Title: Nascent polypeptide-associated complex subunit alpha-2 (NACA2), Homo sapiens

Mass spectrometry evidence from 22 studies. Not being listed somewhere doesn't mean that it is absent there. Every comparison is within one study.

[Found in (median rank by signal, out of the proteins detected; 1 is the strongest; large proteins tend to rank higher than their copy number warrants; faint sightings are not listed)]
• myotubes: #330 of 4800 (1 study)
• UM-UC-3 cells: #600 of 5200 (1 study)
• iPSC-derived astrocytes: #1800 of 6900 (2 studies, 1200 to 2400)
• PANC-1 cells: #2400 of 7200 (2 studies, 1800 to 3000)
• pancreatic duct-like organoids: #1800 of 4200 (1 study)
• SGBS preadipocytes: #1600 of 2600 (1 study)
• liver: #2700 of 6300 (2 studies, 1300 to 4000)
• U1 cells (Homo sapiens with Human immunodeficiency virus 1): #2800 of 6400 (1 study)
• U937 cells: #3000 of 6400 (1 study)
• HT-1080 cells: #3600 of 8500 (2 studies, 3400 to 3900)
• SW480 cells: #3700 of 7900 (1 study)
• SW620 cells: #4100 of 7900 (1 study)
• KBM-7 cells: #4700 of 7500 (1 study)
• T-ALL cells: #4700 of 7500 (1 study)
• LM2 cells: #4900 of 7400 (1 study)

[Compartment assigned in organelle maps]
• nucleus: NCI-H1975 cells

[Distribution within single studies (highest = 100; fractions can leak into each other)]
• BT-549 cells 100, HCC70 cells 74, HCC1569 cells 72, HCC1187 cells 67, down to HCC1937 cells 37

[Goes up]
• iPSC 201B7 vs parental dermal fibroblasts — human induced pluripotent stem cells 201B7 vs human dermal fibroblasts HDF1388 in culture — 2.5× (n=3)

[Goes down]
• Torin2 (24 h) vs DMSO — human HMC3 microglial cells — 2.7× (n=3)
• doxycycline-induced EWSR1-FLI1 knockdown vs untreated — human MHH-ES-1 Ewing sarcoma cells with doxycycline-inducible EWSR1-FLI1 shRNA — 1.6× (n=3)
• PRLX-93936 (500 nM, 10 h) vs DMSO — human PANC-1 pancreatic cancer cells — 1.6× (n=3)
• doxycycline-induced EWSR1-FLI1 knockdown vs untreated — human RD-ES Ewing sarcoma cells with doxycycline-inducible EWSR1-FLI1 shRNA — 1.6× (n=3)
• DON vs untreated — human U1 promonocytic cells latently infected with HIV-1 — 1.5× (n=3)
• DON plus prostratin vs untreated — human U1 promonocytic cells latently infected with HIV-1 — 1.6× (n=3)
• DON vs untreated — human U937 promonocytic cells — 1.5× (n=3)
• DON plus prostratin vs untreated — human U937 promonocytic cells — 1.8× (n=3)